**MIOREX complex component 1 (MRX1), Saccharomyces cerevisiae**

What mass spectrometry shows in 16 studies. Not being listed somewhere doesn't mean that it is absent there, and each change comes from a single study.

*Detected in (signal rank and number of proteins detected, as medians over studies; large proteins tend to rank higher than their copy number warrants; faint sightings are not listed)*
cultured cells [rank 2300 of 4100 (9 studies, middle half 1900 to 2400)]

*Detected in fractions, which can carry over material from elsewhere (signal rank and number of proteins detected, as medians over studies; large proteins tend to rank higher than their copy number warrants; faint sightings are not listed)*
cultured cells, 3,000 g pellet [rank 890 of 3900 (1 study)]
cultured cells, 1,000 g pellet [rank 960 of 3900 (1 study)]
cultured cells, chromatin [rank 1300 of 4600 (1 study)]

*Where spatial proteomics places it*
mitochondrion [yeast cells]

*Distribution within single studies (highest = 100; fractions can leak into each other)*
fractions of cultured cells: 3,000 g pellet 100, 1,000 g pellet 86, 6,000 g pellet 28, 12,000 g pellet 14

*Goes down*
nitrogen limitation (C/N 50) vs carbon limitation — Saccharomyces cerevisiae chemostat cultures at dilution rate 0.2 per hour — 1.6× (n=2)
nitrogen limitation (C/N 115) vs carbon limitation — Saccharomyces cerevisiae chemostat cultures at dilution rate 0.2 per hour — 2× (n=2)

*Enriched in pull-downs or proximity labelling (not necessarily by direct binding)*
HA-PUB1 WT pull-down vs background control pull-down — anti-HA pull-downs from Saccharomyces cerevisiae cell lysates — 3.8× (n=5)
GFP-Mrp17 pull-down vs GFP alone — anti-GFP pull-downs from Saccharomyces cerevisiae cells expressing GFP, induced with galactose for 5 h — quantified only in GFP-Mrp17 (n=4)
FLAG-tagged Jlp2 pull-down vs HA-tagged Jlp2 control — anti-FLAG pull-downs from Saccharomyces cerevisiae cells — 16× (n=4)

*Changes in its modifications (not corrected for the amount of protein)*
S562 phosphorylation (P40050): nocodazole mitotic arrest (90 min) vs early S-phase (30 min) after release from G1 — W303 Saccharomyces cerevisiae cells synchronized in G1 with alpha factor and released — 1.7× lower (n=3)